# SIT1, Signaling threshold-regulating transmembrane adapter 1, Homo sapiens [Q9Y3P8]

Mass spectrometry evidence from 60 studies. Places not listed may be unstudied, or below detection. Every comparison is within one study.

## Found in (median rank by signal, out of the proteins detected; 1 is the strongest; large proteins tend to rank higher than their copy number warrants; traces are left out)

- CD8+ T cell clones — rank 760 of 2800 (1 study)
- T cells — rank 870 of 3300 (4 studies, 750 to 1900)
- CD4+ T cells — rank 1700 of 7700 (3 studies, 1200 to 2800)
- HPB-ALL cells — rank 1300 of 3200 (1 study)
- CD8+ CAR-T cells — rank 1800 of 6400 (1 study)
- CD4+ CAR-T cells — rank 1600 of 5100 (1 study)
- CD8+ T cells — rank 1200 of 2400 (2 studies, 800 to 1600)
- B cells — rank 1100 of 2000 (1 study)
- Jurkat cells — rank 2000 of 6500 (12 studies, middle half 1600 to 2700)
- regulatory T cells — rank 1400 of 3100 (1 study)
- CCRF-CEM cells — rank 1600 of 3600 (1 study)
- conventional CD4+ T cells — rank 1400 of 3000 (1 study)
- LOUCY cells — rank 1700 of 3600 (1 study)
- peripheral blood mononuclear cells — rank 2200 of 5900 (3 studies, 2100 to 3700)
- memory T cells — rank 2100 of 5500 (1 study)
- tonsil — rank 2000 of 5000 (1 study)
- CD4+CCR6+ T cells — rank 2000 of 5000 (1 study)
- ALL-SIL cells — rank 1800 of 3300 (1 study)
- chronic lymphocytic leukemia cells — rank 1900 of 3800 (3 studies, 1500 to 2400)
- CD3+ T cells — rank 1800 of 3100 (1 study)
- RS4;11 cells — rank 2600 of 5800 (1 study)
- MOLT-16 cells — rank 2000 of 3400 (1 study)
- P12-ICHIKAWA cells — rank 1900 of 3300 (1 study)
- activated CD4+ T cells — rank 2000 of 3400 (1 study)
- induced regulatory T cells — rank 2200 of 3500 (1 study)
- SUP-T1 cells — rank 2200 of 3100 (1 study)
- HSB-2 cells — rank 2200 of 3300 (1 study)
- naive T cells — rank 2900 of 5400 (1 study)
- Ramos cells — rank 3100 of 5500 (4 studies, 2600 to 4400)
- JeKo-1 cells — rank 3200 of 5500 (1 study)
- HMy2.C1R cells — rank 4200 of 7700 (1 study)
- HL-60 cells — rank 3700 of 5900 (1 study)

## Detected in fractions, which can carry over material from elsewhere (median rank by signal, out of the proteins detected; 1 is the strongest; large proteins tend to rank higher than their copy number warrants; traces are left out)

- SEM cells, cell surface — rank 30 of 2400 (1 study)
- KOPN-8 cells, cell surface — rank 37 of 2100 (1 study)
- BJAB cells, cell surface — rank 29 of 940 (1 study)
- CD4+ T cells, cell surface — rank 28 of 420 (1 study)
- B cells, cell surface — rank 30 of 380 (1 study)
- regulatory T cells, extracellular vesicles — rank 81 of 840 (1 study)
- A3.01 cells, extracellular vesicles — rank 97 of 770 (1 study)
- B cells, cell surface (Homo sapiens with Human gammaherpesvirus 4) — rank 79 of 410 (1 study)
- CD8+ T cells, extracellular vesicles — rank 120 of 580 (1 study)
- CD4+ T cells, extracellular vesicles — rank 170 of 1000 (1 study)
- Jurkat cells, SMA-resistant membranes — rank 210 of 1500 (1 study)
- EBV B lymphoblastoid cells, cell surface — rank 350 of 2700 (1 study)
- Jurkat cells, extracellular vesicles — rank 470 of 3100 (2 studies, 390 to 550)
- RS4;11 cells, cell surface — rank 440 of 2600 (1 study)
- ARH-77 cells, cell surface — rank 500 of 2500 (1 study)
- P493-6 cells, membranes — rank 610 of 2700 (1 study)
- plasma cells, cell surface — rank 1000 of 3500 (1 study)

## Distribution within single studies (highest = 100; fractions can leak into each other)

- SEM cells cell surface 100, KOPN-8 cells cell surface 61, EBV B lymphoblastoid cells cell surface 8, RS4;11 cells cell surface 4, down to REH cells cell surface 1
- TALL-104 cells 100, HPB-ALL cells 70, KOPN-8 cells 63, MN-60 cells 62, down to COG-LL-394h cells 9
- Jurkat cells 100
- H929 cells extracellular vesicles 100

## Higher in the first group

- DOT1L inhibitor plus EZH2 inhibitor vs DMSO [human OCI-Ly8 diffuse large B cell lymphoma cells]: 2.1-fold (n=4)
- SW620 vs SW480 cells [human SW620 colorectal adenocarcinoma cells vs human SW480 colorectal adenocarcinoma cells]: 1.4-fold (n=3)

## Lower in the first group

- EBV infection (2 days) vs uninfected [primary B cells isolated from human peripheral blood and cultured]: 2.3-fold (n=3)
- EBV infection (4 days) vs uninfected [primary B cells isolated from human peripheral blood and cultured]: 1.9-fold (n=3)
- CTL019 CAR-T cells (3 days) vs no CAR-T cells, non-targeting control [human JeKo-1 mantle cell lymphoma cells with CRISPR activation]: 1.9-fold (n=3)

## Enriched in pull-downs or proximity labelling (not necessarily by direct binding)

- Kv1.3-TurboID fusion pull-down vs non-TurboID control pull-down [streptavidin pull-downs of biotinylated proteins from human Jurkat T cells]: quantified only in Kv1.3-TurboID (n=3)

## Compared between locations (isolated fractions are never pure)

- membrane/organelle fraction vs cytosol, resting cells [Homo sapiens CD4+ T cells]: 2.2-fold higher (n=3)
- CD8+ T cells vs B cells [Homo sapiens]: 1.7-fold higher (n=4)
- 30,000 g pellet vs 10,000 g pellet [extracellular vesicles from conditioned medium of human Jurkat cells]: 2-fold higher (n=3)
- 100,000 g pellet vs 10,000 g pellet [extracellular vesicles from conditioned medium of human Jurkat cells]: 5.3-fold higher (n=3)
- monocytes vs CD8+ T cells [Homo sapiens]: quantified only in CD8 T cells (n=4)

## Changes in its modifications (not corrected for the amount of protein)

- K147 ubiquitination (GlyGly on lysine) (Q9Y3P8): CSK inhibitor (5 min) vs DMSO [human TMD8 B-cell lymphoma cells]: 3.5-fold higher (n=2)
- K147 ubiquitination (GlyGly on lysine) (Q9Y3P8): 3-IB-PP1 (5 min) vs DMSO [human TMD8 B-cell lymphoma cells expressing analog-sensitive CSK-T266G]: 2.6-fold higher (n=3)
- K147 ubiquitination (GlyGly on lysine) (Q9Y3P8): 3-IB-PP1 (15 min) vs DMSO [human TMD8 B-cell lymphoma cells expressing analog-sensitive CSK-T266G]: 2.5-fold higher (n=3)
- S83 phosphorylation (Q9Y3P8): 10% serum (10 min) vs untreated [human HepG2 cells]: 23-fold higher (n=4)
- T144 phosphorylation (Q9Y3P8): 30 min anti-IgM stimulation vs unstimulated, both with DMSO solvent [human BL-2 Burkitt lymphoma cells]: 1.4-fold lower (n=2)
- Y127 tyrosine phosphorylation (Q9Y3P8): CSK inhibitor (15 min) vs DMSO [human HBL1 B-cell lymphoma cells]: 3.4-fold higher (n=3)
- Y127 tyrosine phosphorylation (Q9Y3P8): CSK inhibitor (120 min) vs DMSO [human HBL1 B-cell lymphoma cells]: 1.9-fold higher (n=3)
- Y127 tyrosine phosphorylation (Q9Y3P8): 3-IB-PP1 (15 min) vs DMSO [human TMD8 B-cell lymphoma cells expressing analog-sensitive CSK-T266G]: 4.3-fold higher (n=2)
- Y127 tyrosine phosphorylation (Q9Y3P8): CSK inhibitor (15 min) vs DMSO [human TMD8 B-cell lymphoma cells]: 3.5-fold higher (n=3)
- Y127 tyrosine phosphorylation (Q9Y3P8): CSK inhibitor (120 min) vs DMSO [human TMD8 B-cell lymphoma cells]: 6-fold higher (n=3)
- Y148 phosphotyrosine (Q9Y3P8): BTK L528W vs wild-type BTK, both DMSO-treated [human TMD8 lymphoma cells expressing BTK]: 1.7-fold higher (n=2)
- Y148 phosphotyrosine (Q9Y3P8): pirtobrutinib vs DMSO in BTK L528W cells [human TMD8 lymphoma cells expressing BTK]: 1.7-fold lower (n=3)
- Y148 tyrosine phosphorylation (Q9Y3P8): 3-IB-PP1 (15 min) vs DMSO [human TMD8 B-cell lymphoma cells expressing analog-sensitive CSK-T266G]: 7-fold higher (n=2)
- Y148 tyrosine phosphorylation (Q9Y3P8): 3-IB-PP1 (120 min) vs DMSO [human TMD8 B-cell lymphoma cells expressing analog-sensitive CSK-T266G]: 3.3-fold higher (n=2)
- Y148 tyrosine phosphorylation (Q9Y3P8): CSK inhibitor (15 min) vs DMSO [human TMD8 B-cell lymphoma cells]: 4.2-fold higher (n=3)
- Y148 tyrosine phosphorylation (Q9Y3P8): CSK inhibitor (120 min) vs DMSO [human TMD8 B-cell lymphoma cells]: 9.2-fold higher (n=3)
- Y90 tyrosine phosphorylation (Q9Y3P8): CSK inhibitor (120 min) vs DMSO [human DOHH2 B-cell lymphoma cells]: 1.8-fold lower (n=3)
- Y90 tyrosine phosphorylation (Q9Y3P8): 3-IB-PP1 (15 min) vs DMSO [human TMD8 B-cell lymphoma cells expressing analog-sensitive CSK-T266G]: 2-fold higher (n=2)
- Y90 tyrosine phosphorylation (Q9Y3P8): 3-IB-PP1 (120 min) vs DMSO [human TMD8 B-cell lymphoma cells expressing analog-sensitive CSK-T266G]: 2.4-fold higher (n=2)
- Y90 tyrosine phosphorylation (Q9Y3P8): CSK inhibitor (120 min) vs DMSO [human TMD8 B-cell lymphoma cells]: 2.5-fold higher (n=3)
- Y95 tyrosine phosphorylation (Q9Y3P8): 3-IB-PP1 (15 min) vs DMSO [human TMD8 B-cell lymphoma cells expressing analog-sensitive CSK-T266G]: 10-fold higher (n=2)
- Y95 tyrosine phosphorylation (Q9Y3P8): 3-IB-PP1 (120 min) vs DMSO [human TMD8 B-cell lymphoma cells expressing analog-sensitive CSK-T266G]: 7.5-fold higher (n=2)